Title: Trmt10c (tRNA methyltransferase 10 homolog C) in Rattus norvegicus

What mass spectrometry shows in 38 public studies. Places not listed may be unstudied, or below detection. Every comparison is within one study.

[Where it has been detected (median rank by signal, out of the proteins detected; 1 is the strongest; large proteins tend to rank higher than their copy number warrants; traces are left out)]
skeletal muscle: rank 110 of 1700 (1 study)
spleen: rank 220 of 2600 (1 study)
cardiomyocytes: rank 1200 of 5500 (1 study)
atrial cardiomyocytes: rank 1200 of 4400 (1 study)
kidney tubules: rank 1600 of 5900 (1 study)
INS-1 832/13 cells: rank 1300 of 3200 (1 study)
heart primordium: rank 2100 of 7200 (1 study)
primitive heart tube: rank 2100 of 7100 (1 study)
lateral septum: rank 1600 of 3800 (1 study)
glomerulus: rank 2100 of 6200 (1 study)
left ventricle: rank 2200 of 5400 (1 study)
INS-1 cells: rank 2200 of 5000 (1 study)
kidney: rank 2700 of 7300 (3 studies, 280 to 3300)
lung: rank 2500 of 6400 (2 studies, 160 to 4900)
nucleus accumbens: rank 2200 of 4600 (1 study)
heart: rank 2200 of 4400 (7 studies, 200 to 3200)
right ventricle: rank 2500 of 5300 (1 study)
INS-1E cells: rank 3600 of 10000 (1 study)
heart left ventricle: rank 2100 of 3300 (4 studies, 1700 to 2300)
spinal cord: rank 2900 of 6200 (3 studies, 2000 to 3100)
cortical neurons: rank 2600 of 4700 (1 study)
brain: rank 2800 of 5500 (2 studies, 330 to 5300)
NR8383 cells: rank 2900 of 6000 (1 study)
prostate: rank 2400 of 3900 (1 study)
right atrium: rank 3100 of 5700 (1 study)
left atrium: rank 3100 of 5600 (1 study)
bone marrow mesenchymal stromal cells: rank 3600 of 7300 (1 study)
frontal cortex: rank 3500 of 6700 (1 study)
liver: rank 2900 of 4600 (3 studies, 260 to 3000)
medial prefrontal cortex: rank 2900 of 4500 (1 study)
neurointermediate lobe of pituitary: rank 3800 of 7300 (2 studies, 3800 to 3900)
hippocampus: rank 4100 of 8000 (3 studies, 2500 to 4300)
cultured neuronal cells: rank 3900 of 6300 (1 study)

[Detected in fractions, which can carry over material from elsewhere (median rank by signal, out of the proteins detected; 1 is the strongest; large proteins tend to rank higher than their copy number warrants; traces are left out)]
INS-1E cells, membranes: rank 1600 of 9300 (1 study)
INS-1E cells, nucleus: rank 2500 of 9300 (1 study)

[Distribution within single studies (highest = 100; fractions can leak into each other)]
left ventricle 100, right ventricle 82, right atrium 54, left atrium 43
skeletal muscle 100, heart 58, liver 48, lung 42, down to testis 23
fractions of INS-1E cells: membranes 100, nucleus 63, whole 33

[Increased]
angiotumoroid (tumor cells plus microvascular fragments) vs microvascular fragment spheroid [angiotumoroids of primary rat breast tumor cells co-cultured with adipose-derived microvascular fragments in low-attachment culture vs spheroids of rat adipose-derived microvascular fragments grown in low-attachment culture]: 1.8x (n=4)

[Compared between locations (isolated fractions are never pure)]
membrane fraction vs total lysate [Rattus norvegicus INS-1E cells]: 2.5x higher (n=3)
nucleus vs total lysate [Rattus norvegicus INS-1E cells]: 1.7x higher (n=3)
left atrium vs left ventricle [heart tissue of rats]: 2.1x lower (n=3)